Title: sec16 (COPII coat assembly protein sec16), Schizosaccharomyces pombe [O14029]

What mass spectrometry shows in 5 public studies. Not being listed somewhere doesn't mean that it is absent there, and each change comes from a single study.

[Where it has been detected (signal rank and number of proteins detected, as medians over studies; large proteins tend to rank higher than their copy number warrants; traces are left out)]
cultured cells; no. 1600 of 2400 (3 studies, 1000 to 1600)

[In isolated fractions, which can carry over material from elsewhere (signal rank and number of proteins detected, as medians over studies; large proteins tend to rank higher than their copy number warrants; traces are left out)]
cultured cells, culture medium; no. 660 of 2800 (1 study)

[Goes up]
Schizosaccharomyces pombe whole-cell lysates | phosphate-free medium for 8 h vs before starvation | 1.4×
Schizosaccharomyces pombe whole-cell lysates | phosphate-free medium for 12 h vs before starvation | 1.4×